# Actin-related protein 2 (ARP2) in Saccharomyces cerevisiae

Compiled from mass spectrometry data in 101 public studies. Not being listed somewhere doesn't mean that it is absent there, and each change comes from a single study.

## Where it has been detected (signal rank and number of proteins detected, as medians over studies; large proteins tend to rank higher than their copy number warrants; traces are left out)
- colonies: rank 490 of 2500 (1 study)
- cultured cells: rank 540 of 2800 (89 studies, middle half 460 to 670)
- meiotic cells: rank 600 of 2600 (1 study)

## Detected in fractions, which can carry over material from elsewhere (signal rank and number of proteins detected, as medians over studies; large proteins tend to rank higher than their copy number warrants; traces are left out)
- cultured cells, 78,000 g pellet: rank 360 of 2800 (1 study)
- cultured cells, 24,000 g pellet: rank 570 of 3400 (1 study)
- cultured cells, nucleus: rank 580 of 3400 (1 study)
- cultured cells, insoluble fraction: rank 580 of 3300 (1 study)
- cultured cells, cytosol: rank 530 of 2600 (1 study)
- cultured cells, vacuoles: rank 440 of 1600 (2 studies, 340 to 540)
- cultured cells, mitochondria: rank 670 of 3500 (2 studies, 560 to 780)
- cultured cells, 12,000 g pellet: rank 770 of 3600 (1 study)
- cultured cells, 1,000 g pellet: rank 820 of 3900 (1 study)
- cultured cells, soluble fraction: rank 750 of 2700 (2 studies, 710 to 780)
- cultured cells, 3,000 g pellet: rank 990 of 3900 (1 study)
- cultured cells, chromatin: rank 1100 of 4300 (2 studies, 1000 to 1100)
- cultured cells, 6,000 g pellet: rank 1000 of 4000 (1 study)

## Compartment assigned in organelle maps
- actin-associated: yeast cells
- actin cytoskeleton: yeast cells

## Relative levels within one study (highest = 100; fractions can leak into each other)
- fractions of cultured cells: whole 100, crude membranes 77, carbonate-washed membranes 52, ER membranes, Rtn1 immunoisolation 44
- fractions of cultured cells: 100 kDa filter retentate 100, 50 kDa filter retentate 30, 30 kDa filter retentate 15
- fractions of cultured cells: 78,000 g pellet 100, cytosol 78, 24,000 g pellet 69, 1,000 g pellet 68, down to 6,000 g pellet 47

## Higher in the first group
- tunicamycin (4 h) vs untreated [wild-type Saccharomyces cerevisiae cells grown in SCD medium]: 1.8x (n=4)
- 37 °C for 30 min then recovery at 25 °C vs 25 °C [soluble fraction of Saccharomyces cerevisiae cultures]: 2.2x (n=3)
- 2 ug/ml tunicamycin (3 h) vs untreated [whole-cell homogenate of Saccharomyces cerevisiae (strain SSY122) cells grown in SCD medium]: 1.7x (n=3)

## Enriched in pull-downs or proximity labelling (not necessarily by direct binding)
- wild-type uS5-FTP pull-down vs FTP alone [FTP affinity purifications from Saccharomyces cerevisiae cells]: quantified only in uS5 wild type (n=4)
- Mcm4-GFP pull-down vs untagged control, both untreated [GFP-trap pull-downs from Saccharomyces cerevisiae W303 cells]: 2.5x (n=4)
- V5-Pdr3 pull-down vs untagged control, both under import stress [anti-V5 pull-downs of V5-Pdr3 from W303 yeast cells vs anti-V5 pull-downs from W303 yeast cells (no V5 tag control)]: 2.6x (n=2)
- Phb2-FLAG pull-down vs untagged wild-type control, LDS elution [anti-FLAG pull-downs from lysed mitochondria of Saccharomyces cerevisiae]: quantified only in Phb2-FLAG (n=3)

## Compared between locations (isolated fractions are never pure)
- Elo3-isolated ER membranes vs whole cell lysate [Saccharomyces cerevisiae cells expressing Elo3 bait grown in SCD complete medium]: 1.6x lower (n=3)
- Rtn1-isolated ER membranes vs whole cell lysate [Saccharomyces cerevisiae cells expressing Rtn1 bait grown in SCD complete medium]: 1.5x lower (n=3)